Title: Mus musculus Gtf2h1 General transcription factor IIH subunit 1

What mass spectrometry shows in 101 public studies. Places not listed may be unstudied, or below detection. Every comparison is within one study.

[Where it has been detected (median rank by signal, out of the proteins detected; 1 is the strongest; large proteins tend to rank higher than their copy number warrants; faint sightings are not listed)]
  spermatocytes — rank 1900 of 7000 (1 study)
  ML-1 cells — rank 2200 of 7000 (1 study)
  spermatogonia — rank 2400 of 7300 (1 study)
  round spermatids — rank 2500 of 6100 (2 studies, 1600 to 3400)
  LLC cells — rank 2900 of 5500 (1 study)
  embryonic stem cells — rank 3000 of 5700 (14 studies, middle half 2600 to 3200)
  iKras PDAC cells — rank 2800 of 5100 (1 study)
  hepatoma cells — rank 3800 of 8600 (1 study)
  microglia — rank 3200 of 6200 (1 study)
  Th2 cells — rank 3500 of 7100 (1 study)
  Th17 cells — rank 3300 of 6000 (1 study)
  B16-F10 cells — rank 3600 of 7400 (1 study)
  testis — rank 3700 of 7200 (5 studies, 3400 to 4700)
  B16 cells — rank 3300 of 5600 (1 study)
  CD8+ T cells — rank 3800 of 7100 (6 studies, 3300 to 4500)
  CD4+ T cells — rank 3800 of 7100 (3 studies, 2400 to 5400)
  embryonic fibroblasts — rank 4000 of 7700 (5 studies, 2800 to 5000)
  immortalized bone marrow-derived macrophages — rank 3200 of 4800 (2 studies, 3100 to 3200)
  BV-2 cells — rank 3900 of 7100 (2 studies, 3500 to 4300)
  pluripotent stem cells — rank 3800 of 7000 (1 study)
  B cells — rank 3900 of 7200 (2 studies, 3400 to 4400)
  embryo — rank 3500 of 5700 (1 study)
  forebrain excitatory neurons — rank 3200 of 4700 (1 study)
  blood progenitor cells — rank 4300 of 8300 (1 study)
  T cells — rank 3900 of 6800 (2 studies, 3500 to 4400)
  lymph node T cells — rank 4000 of 7000 (1 study)
  IMG microglial cells — rank 4400 of 7700 (2 studies, 4300 to 4500)
  Hepa 1-6 cells — rank 4400 of 7800 (1 study)
  hippocampus — rank 4600 of 8400 (1 study)
  colon epithelial cells — rank 4300 of 7300 (2 studies, 4300 to 4400)
  liver sinusoidal endothelial cells — rank 4100 of 6500 (1 study)
  hepatocytes — rank 4400 of 7700 (2 studies, 3500 to 5300)
  activated B cells — rank 4500 of 7800 (2 studies)
  cortical neurons — rank 4900 of 8600 (1 study)
  liver — rank 4600 of 7300 (5 studies, 4100 to 4900)
  spinal cord stem cell cultures — rank 4800 of 7700 (1 study)
  cytotoxic T cells — rank 4500 of 6800 (3 studies, 3800 to 4600)
  lung fibroblasts — rank 4600 of 7100 (1 study)
  thymus — rank 5100 of 8000 (1 study)
  retina — rank 5000 of 7300 (1 study)
  embryo head — rank 5100 of 7400 (1 study)
  posterior presomitic mesoderm — rank 5200 of 7400 (1 study)
  somites — rank 5300 of 7800 (1 study)
  spinal cord macrophages — rank 5600 of 8400 (1 study)
  anterior presomitic mesoderm — rank 5400 of 7800 (1 study)
  brain — rank 6900 of 11000 (1 study)
  glomeruli — rank 6800 of 9700 (1 study)

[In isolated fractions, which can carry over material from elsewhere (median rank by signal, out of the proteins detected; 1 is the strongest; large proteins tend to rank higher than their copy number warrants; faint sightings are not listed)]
  embryonic stem cells, nucleus — rank 1800 of 6700 (1 study)
  embryonic stem cells, chromatin — rank 2100 of 7900 (1 study)

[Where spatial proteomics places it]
  nucleus, non-chromatin — E14TG2a cells

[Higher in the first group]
  LPS + IL-4 stimulation vs naive, in primary B cells from mouse lymph nodes, activated in culture: 13-fold (n=3)
  activated vs naive, in primary B cells from mouse lymph nodes: 1.8-fold (n=3)
  anti-IgM + anti-CD40 + IL-4 (40 h) vs naive, in B cells purified from lymph nodes of adult C57BL/6 mice: 1.6-fold (n=3)
  anti-IgM + IL-4 (40 h) vs naive, in B cells purified from lymph nodes of adult C57BL/6 mice: 1.5-fold (n=3)
  oxaliplatin (50 uM, 48 h) vs vehicle, in cultured dorsal root ganglion explants of adult wild-type mice: 1.5-fold (n=4)
  2iL to serum/LIF for 7 days vs 2iL, in mouse E14Tg2a embryonic stem cells: 2.3-fold (n=3)
  XO vs XX wild type, in female 1.8 XX mouse embryonic stem cells: 1.6-fold (n=6)
  Pam3CSK4 priming then transfected Kdo2-lipid A vs untreated, in immortalized bone-marrow-derived macrophages from mice: 1.6-fold (n=3)
  LPS (24 h) vs untreated, in MARCKS knockout cells, in immortalized mouse macrophages with CRISPR MARCKS knockout: 2-fold (n=3)
  NPLC0393 vs no NPLC0393, both with CCl4, in liver of male C57BL/6 mice: 1.4-fold (n=3)
  osmotic stress (sucrose 450 mosm/L, 24 h) vs control medium, both mock transfected, in mouse embryonic fibroblast (MEF) cells: 1.6-fold (n=5)
  osmotic stress (sucrose 450 mosm/L, 24 h) vs control medium, both Bpgm knockdown, in mouse embryonic fibroblast (MEF) cells: 2.4-fold (n=5)
  Ndufs4 knockout vs non-targeting control, in allograft tumors of mouse melanoma cells grown in C57BL/6 mice: 1.3-fold (n=4)
  Psmb7 knockout vs ROSA control knockout, both stimulated with LPS, in RAW264.7-Dox-Cas9 mouse macrophage cells with Cas9 induced by doxycycline: 1.6-fold (n=3)

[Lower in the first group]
  2iL to serum/LIF for 3 days vs 2iL, in mouse E14Tg2a embryonic stem cells: 1.8-fold (n=3)
  medium from Atg7 knockout adipocytes vs medium from wild type adipocytes, both on high-fat diet, in medium conditioned for 24 h by gonadal white adipose tissue adipocytes from high-fat-diet-fed mice: 2.1-fold (n=4)
  ethanol vs untreated, in wild-type cells, in mouse kidney medullary (KM) cells: quantified only in WT untreated (n=3)
  Neisseria OMVs (50 µg/mL, 24 h) vs PBS, in mouse macrophages in culture: 2.1-fold (n=3)
  IL-4 vs untreated, in cultured primary mouse mast cells: 1.8-fold (n=4)
  IgE and IL-4 vs untreated, in cultured primary mouse mast cells: 2.1-fold (n=4)
  IgE and IL-33 vs untreated, in cultured primary mouse mast cells: 1.5-fold (n=4)
  IL-4 and IL-33 vs untreated, in cultured primary mouse mast cells: 1.7-fold (n=4)
  IgE, IL-4 and IL-33 vs untreated, in cultured primary mouse mast cells: 1.8-fold (n=4)

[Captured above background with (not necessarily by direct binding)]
  HA-IKZF1 wild-type pull-down vs control cells pull-down, in anti-HA pull-downs from mouse B3 pre-B cells: 38-fold (n=3)
  Klf2 pull-down vs control pull-down, in nuclear extracts of mouse embryonic stem cells incubated with beads: quantified only in Klf2 pull-down (n=2, technical repeats)

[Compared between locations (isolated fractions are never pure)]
  kidney vs liver, ZT4, in Mus musculus nuclear extract: 1.9-fold lower (n=3)
  kidney vs liver, ZT7, in Mus musculus nuclear extract: 1.7-fold lower (n=3)
  lung vs liver, ZT7, in Mus musculus nuclear extract: 2.5-fold lower (n=3)
  nucleus vs whole cell input, in mouse neural stem cells: 3.1-fold higher (n=4)